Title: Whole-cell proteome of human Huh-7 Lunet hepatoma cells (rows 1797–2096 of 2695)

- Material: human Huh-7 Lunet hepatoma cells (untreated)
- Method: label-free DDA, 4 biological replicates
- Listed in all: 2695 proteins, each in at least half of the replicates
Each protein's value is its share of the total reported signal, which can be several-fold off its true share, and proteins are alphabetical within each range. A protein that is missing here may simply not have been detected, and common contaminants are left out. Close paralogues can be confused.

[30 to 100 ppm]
AAK1 (AP2-associated protein kinase 1); ABCF3 (ATP-binding cassette sub-family F member 3); ABHD12 (Lysophosphatidylserine lipase ABHD12); ADGRL2 (Adhesion G protein-coupled receptor L2); ADPGK (ADP-dependent glucokinase); AIMP1 (Aminoacyl tRNA synthase complex-interacting multifunctional protein 1); ALAD (Delta-aminolevulinic acid dehydratase); AP1G1 (AP-1 complex subunit gamma-1); AP3S1 (AP-3 complex subunit sigma-1); ARHGEF2 (Rho guanine nucleotide exchange factor 2); ARIH1 (E3 ubiquitin-protein ligase ARIH1).
ARL3 (ADP-ribosylation factor-like protein 3); ARMCX3 (Armadillo repeat-containing X-linked protein 3); ATP13A1 (Endoplasmic reticulum transmembrane helix translocase); ATP2C1 (Calcium-transporting ATPase type 2C member 1); ATP6V0A1 (V-type proton ATPase 116 kDa subunit a 1); ATP6V1H (V-type proton ATPase subunit H); BAIAP2L1 (BAR/IMD domain-containing adapter protein 2-like 1); BCAT2 (Branched-chain-amino-acid aminotransferase, mitochondrial); BRD3 (Bromodomain-containing protein 3); BYSL (Bystin); C3 (Complement C3).
CAMK1 (Calcium/calmodulin-dependent protein kinase type 1); CARM1 (Histone-arginine methyltransferase CARM1); CARS1 (Cysteine--tRNA ligase, cytoplasmic); CASP6 (Caspase-6); CBFB (Core-binding factor subunit beta); CBX1 (Chromobox protein homolog 1); CCAR1 (Cell division cycle and apoptosis regulator protein 1); CCNB1 (G2/mitotic-specific cyclin-B1); CD2AP (CD2-associated protein); CELF1 (CUGBP Elav-like family member 1); CHLSN (Protein cholesin).
CHMP2B (Charged multivesicular body protein 2b); CIAPIN1 (Anamorsin); CISD2 (CDGSH iron-sulfur domain-containing protein 2); CKS1B (Cyclin-dependent kinases regulatory subunit 1); CLIP1 (CAP-Gly domain-containing linker protein 1); CLPB (Mitochondrial disaggregase); CLPP (ATP-dependent Clp protease proteolytic subunit, mitochondrial); CLPX (ATP-dependent clpX-like chaperone, mitochondrial); CNOT3 (CCR4-NOT transcription complex subunit 3); CNOT9 (CCR4-NOT transcription complex subunit 9); CNPY4 (Protein canopy homolog 4).
COA6 (Cytochrome c oxidase assembly factor 6 homolog); COMT (Catechol O-methyltransferase); COPS5 (COP9 signalosome complex subunit 5); COPS7A (COP9 signalosome complex subunit 7a); COPS7B (COP9 signalosome complex subunit 7b); CPSF1 (Cleavage and polyadenylation specificity factor subunit 1); CPSF3 (Cleavage and polyadenylation specificity factor subunit 3); CRAT (Carnitine O-acetyltransferase); CRNKL1 (Crooked neck-like protein 1); CSRP2 (Cysteine and glycine-rich protein 2); CTPS1 (CTP synthase 1).
CTSL (Procathepsin L); CUL1 (Cullin-1); CUL3 (Cullin-3); CUL4B (Cullin-4B); CXADR (Coxsackievirus and adenovirus receptor); CZIB (CXXC motif containing zinc binding protein); DCTPP1 (dCTP pyrophosphatase 1); DDX18 (ATP-dependent RNA helicase DDX18); DIP2B (Disco-interacting protein 2 homolog B); DLG1 (Disks large homolog 1); DLGAP4 (Disks large-associated protein 4).
DNAJA3 (DnaJ homolog subfamily A member 3, mitochondrial); DPF2 (Zinc finger protein ubi-d4); DPP4 (Dipeptidyl peptidase 4); ECHDC1 (Ethylmalonyl-CoA decarboxylase); EIF2B3 (Translation initiation factor eIF2B subunit gamma); ELP1 (Elongator complex protein 1); ENY2 (Transcription and mRNA export factor ENY2); EPB41L5 (Band 4.1-like protein 5); EPHB4/EPHB3 (Ephrin type-B receptor 4); EPN1 (Epsin-1); EXOSC10 (Exosome complex component 10).
FADS1 (Acyl-CoA (8-3)-desaturase); FAF1 (FAS-associated factor 1); FAM107B (Protein FAM107B); FAM120A (Constitutive coactivator of PPAR-gamma-like protein 1); FAM98A (Protein FAM98A); FBLIM1 (Filamin-binding LIM protein 1); FCGRT (IgG receptor FcRn large subunit p51); FGFR4 (Fibroblast growth factor receptor 4); FLII (Protein flightless-1 homolog); FNDC3A (Fibronectin type-III domain-containing protein 3A); GADD45GIP1 (Large ribosomal subunit protein mL64).
GAS2 (Growth arrest-specific protein 2); GATD3 (Glutamine amidotransferase-like class 1 domain-containing protein 3, mitochondrial); GEMIN5 (Gem-associated protein 5); GGH (Gamma-glutamyl hydrolase); GIPC1 (PDZ domain-containing protein GIPC1); GJA1 (Gap junction alpha-1 protein); GK/GK3 (Glycerol kinase); GLTPD2 (Glycolipid transfer protein domain-containing protein 2); GLUD2 (Glutamate dehydrogenase 2, mitochondrial); GMPR2 (GMP reductase 2); GOLGA7 (Golgin subfamily A member 7).
GPX4 (Phospholipid hydroperoxide glutathione peroxidase GPX4); GSK3A (Glycogen synthase kinase-3 alpha); GTF2F2 (General transcription factor IIF subunit 2); HEXIM1 (Protein HEXIM1); HGH1 (Protein HGH1 homolog); HGS (Hepatocyte growth factor-regulated tyrosine kinase substrate); HIBCH (3-hydroxyisobutyryl-CoA hydrolase, mitochondrial); HMGN3 (High mobility group nucleosome-binding domain-containing protein 3); HNF4A (Hepatocyte nuclear factor 4-alpha); HPGD (15-hydroxyprostaglandin dehydrogenase [NAD(+)]); IGBP1 (Immunoglobulin-binding protein 1).
IGF2R (Cation-independent mannose-6-phosphate receptor); IL1RAP (Interleukin-1 receptor accessory protein); ILVBL (2-hydroxyacyl-CoA lyase 2); IRF2BP1 (Interferon regulatory factor 2-binding protein 1); ISCU (Iron-sulfur cluster assembly enzyme ISCU); ITGB5 (Integrin beta-5); ITM2C (Integral membrane protein 2C); KIF2C (Kinesin-like protein KIF2C); KLC1 (Kinesin light chain 1); LACTB (Serine beta-lactamase-like protein LACTB, mitochondrial); LAMTOR1 (Ragulator complex protein LAMTOR1).
LARS1 (Leucine--tRNA ligase, cytoplasmic); LIG1 (DNA ligase 1); LIMA1 (LIM domain and actin-binding protein 1); LIN7A (Protein lin-7 homolog A); LMF2 (Lipase maturation factor 2); LNPK (Endoplasmic reticulum junction formation protein lunapark); LSM14B (Protein LSM14 homolog B); M6PR (Cation-dependent mannose-6-phosphate receptor); MAGED2 (Melanoma-associated antigen D2); MAGT1 (Dolichyl-diphosphooligosaccharide--protein glycosyltransferase subunit MAGT1); MARCHF5 (E3 ubiquitin-protein ligase MARCHF5).
MCCC2 (Methylcrotonoyl-CoA carboxylase beta chain, mitochondrial); MCU (Calcium uniporter protein, mitochondrial); MIA2 (Melanoma inhibitory activity protein 2); MIA3 (Transport and Golgi organization protein 1 homolog); MMUT (Methylmalonyl-CoA mutase, mitochondrial); MORF4L1 (Mortality factor 4-like protein 1); MPV17L2 (Mpv17-like protein 2); MRE11 (Double-strand break repair protein MRE11); MRPL14 (Large ribosomal subunit protein uL14m); MRPL15 (Large ribosomal subunit protein uL15m); MRPL19 (Large ribosomal subunit protein bL19m).
MRPL2 (Large ribosomal subunit protein uL2m); MRPL37 (Large ribosomal subunit protein mL37); MRPL44 (Large ribosomal subunit protein mL44); MRPL47 (Large ribosomal subunit protein uL29m); MRPL54 (Large ribosomal subunit protein mL54); MRPS18B (Small ribosomal subunit protein mS40); MRPS27 (Small ribosomal subunit protein mS27); MRPS31 (Small ribosomal subunit protein mS31); MRPS35 (Small ribosomal subunit protein mS35); MRPS9 (Small ribosomal subunit protein uS9m); MRRF (Ribosome-recycling factor, mitochondrial).
MSI2 (RNA-binding protein Musashi homolog 2); MTHFD2 (Bifunctional methylenetetrahydrofolate dehydrogenase/cyclohydrolase, mitochondrial); MYO18A (Unconventional myosin-XVIIIa); NAPG (Gamma-soluble NSF attachment protein); NCBP1 (Nuclear cap-binding protein subunit 1); NDUFA9 (NADH dehydrogenase [ubiquinone] 1 alpha subcomplex subunit 9, mitochondrial); NDUFS6 (NADH dehydrogenase [ubiquinone] iron-sulfur protein 6, mitochondrial); NDUFS8 (NADH dehydrogenase [ubiquinone] iron-sulfur protein 8, mitochondrial); NELFCD (Negative elongation factor C/D); NELFE (Negative elongation factor E); NES (Nestin).
NIF3L1 (NIF3-like protein 1); NNT (NAD(P) transhydrogenase, mitochondrial); NOC2L (Nucleolar complex protein 2 homolog); NOP2 (28S rRNA (cytosine(4447)-C(5))-methyltransferase); NUCB2 (Nucleobindin-2); NUDCD2 (NudC domain-containing protein 2); NUDT9 (ADP-ribose pyrophosphatase, mitochondrial); NUMA1 (Nuclear mitotic apparatus protein 1); NUP107 (Nuclear pore complex protein Nup107); NUP133 (Nuclear pore complex protein Nup133); NUP35 (Nucleoporin NUP35).
NUP37 (Nucleoporin Nup37); NUP58 (Nucleoporin p58/p45); OCIAD1 (OCIA domain-containing protein 1); OGFR (Opioid growth factor receptor); OSBPL9 (Oxysterol-binding protein-related protein 9); OXSM (3-oxoacyl-[acyl-carrier-protein] synthase, mitochondrial); P3H1 (Prolyl 3-hydroxylase 1); PACSIN3 (Protein kinase C and casein kinase substrate in neurons protein 3); PAF1 (RNA polymerase II-associated factor 1 homolog); PAH (Phenylalanine-4-hydroxylase); PAIP1 (Polyadenylate-binding protein-interacting protein 1).
PAWR (PRKC apoptosis WT1 regulator protein); PBXIP1 (Pre-B-cell leukemia transcription factor-interacting protein 1); PDCD6 (Programmed cell death protein 6); PDS5B (Sister chromatid cohesion protein PDS5 homolog B); PELP1 (Proline-, glutamic acid- and leucine-rich protein 1); PES1 (Pescadillo homolog); PEX19 (Peroxisomal biogenesis factor 19); PFKM (ATP-dependent 6-phosphofructokinase, muscle type); PIP4K2C (Phosphatidylinositol 5-phosphate 4-kinase type-2 gamma); PLEC (Plectin); PLOD1 (Procollagen-lysine,2-oxoglutarate 5-dioxygenase 1).
PLOD2 (Procollagen-lysine,2-oxoglutarate 5-dioxygenase 2); PLRG1 (Pleiotropic regulator 1); PNKP (Bifunctional polynucleotide phosphatase/kinase); PNPT1 (Polyribonucleotide nucleotidyltransferase 1, mitochondrial); POLE3 (DNA polymerase epsilon subunit 3); POLR1C (DNA-directed RNA polymerases I and III subunit RPAC1); POU2F1/POU2F3/POU2F2 (POU domain, class 2, transcription factor 1); PPAN (Suppressor of SWI4 1 homolog); PPP1R12A (Protein phosphatase 1 regulatory subunit 12A); PPP4R1 (Serine/threonine-protein phosphatase 4 regulatory subunit 1); PPT1 (Palmitoyl-protein thioesterase 1).
PQBP1 (Polyglutamine-binding protein 1); PRIM2 (DNA primase large subunit); PRKAG1 (5'-AMP-activated protein kinase subunit gamma-1); PRKRA (Interferon-inducible double-stranded RNA-dependent protein kinase activator A); PRMT5 (Protein arginine N-methyltransferase 5); PROS1 (Vitamin K-dependent protein S); PRPSAP1 (Phosphoribosyl pyrophosphate synthase-associated protein 1); PRRC2C (Protein PRRC2C); PSME4 (Proteasome activator complex subunit 4); PTPRF (Receptor-type tyrosine-protein phosphatase F); PTRH2 (Peptidyl-tRNA hydrolase 2, mitochondrial).
RAB9A (Ras-related protein Rab-9A); RANBP2 (E3 SUMO-protein ligase RanBP2); RAP2C/RAP2A (Ras-related protein Rap-2c); RBM17 (Splicing factor 45); RECQL (ATP-dependent DNA helicase Q1); REEP5 (Receptor expression-enhancing protein 5); RER1 (Protein RER1); RFC4 (Replication factor C subunit 4); RIC8A (Chaperone Ric-8A); RMDN3 (Regulator of microtubule dynamics protein 3); ROCK2 (Rho-associated protein kinase 2).
RP2 (Protein XRP2); RRP9 (U3 small nucleolar RNA-interacting protein 2); SART3 (Spliceosome associated factor 3, U4/U6 recycling protein); SCYL1 (N-terminal kinase-like protein); SELENBP1 (Methanethiol oxidase); SEPTIN10 (Septin-10); SEPTIN6 (Septin-6); SLC22A9 (Organic anion transporter 7); SLC7A2 (Cationic amino acid transporter 2); SMARCD1 (SWI/SNF-related matrix-associated actin-dependent regulator of chromatin subfamily D member 1); SNAP29 (Synaptosomal-associated protein 29).
SNAPIN (SNARE-associated protein Snapin); SNF8 (Vacuolar-sorting protein SNF8); SNRNP40 (U5 small nuclear ribonucleoprotein 40 kDa protein); SNX4 (Sorting nexin-4); SOD1 (Superoxide dismutase [Cu-Zn]); SORBS1 (Sorbin and SH3 domain-containing protein 1); SPC25 (Kinetochore protein Spc25); SPTLC1 (Serine palmitoyltransferase 1); SRC (Proto-oncogene tyrosine-protein kinase Src); STAM (Signal transducing adapter molecule 1); STBD1 (Starch-binding domain-containing protein 1).
STUB1 (E3 ubiquitin-protein ligase CHIP); SUCLG2 (Succinate--CoA ligase [GDP-forming] subunit beta, mitochondrial); SULT1A1/SULT1A4/SULT1A3 (Sulfotransferase 1A1); SUPT4H1 (Transcription elongation factor SPT4); SUPT6H (Transcription elongation factor SPT6); SYNJ2BP (Synaptojanin-2-binding protein); TAB1 (TGF-beta-activated kinase 1 and MAP3K7-binding protein 1); TACC3 (Transforming acidic coiled-coil-containing protein 3); TACO1 (Translational activator of cytochrome c oxidase 1); TBC1D13 (TBC1 domain family member 13); TBC1D15 (TBC1 domain family member 15).
TBC1D5 (TBC1 domain family member 5); TCEA3 (Transcription elongation factor A protein 3); THUMPD1 (THUMP domain-containing protein 1); TIGAR (Fructose-2,6-bisphosphatase TIGAR); TJP1 (Tight junction protein 1); TK1 (Thymidine kinase, cytosolic); TKFC (Triokinase/FMN cyclase); TLE1 (Transducin-like enhancer protein 1); TMEM106B (Transmembrane protein 106B); TMEM214 (Transmembrane protein 214); TNPO2 (Transportin-2).
TRIP12 (E3 ubiquitin-protein ligase TRIP12); TSPAN14 (Tetraspanin-14); UBE2O ((E3-independent) E2 ubiquitin-conjugating enzyme); UBE2T (Ubiquitin-conjugating enzyme E2 T); UBE4A (Ubiquitin conjugation factor E4 A); UBFD1 (Ubiquitin domain-containing protein UBFD1); UBL4A (Ubiquitin-like protein 4A); UBL7 (Ubiquitin-like protein 7); UBQLN2 (Ubiquilin-2); UFL1 (E3 UFM1-protein ligase 1); UHRF1 (E3 ubiquitin-protein ligase UHRF1).
USP15 (Ubiquitin carboxyl-terminal hydrolase 15); USP9X (Ubiquitin carboxyl-terminal hydrolase 9X); UTRN (Utrophin); VPS28 (Vacuolar protein sorting-associated protein 28 homolog); WDR18 (WD repeat-containing protein 18); WDR82 (WD repeat-containing protein 82); WNK1 (Serine/threonine-protein kinase WNK1); XPO7 (Exportin-7); YIPF3 (Protein YIPF3); ZC3H14 (Zinc finger CCCH domain-containing protein 14); ZC3HAV1 (Zinc finger CCCH-type antiviral protein 1).
ZPR1 (Zinc finger protein ZPR1); ZRANB2 (Zinc finger Ran-binding domain-containing protein 2); ZW10 (Centromere/kinetochore protein zw10 homolog).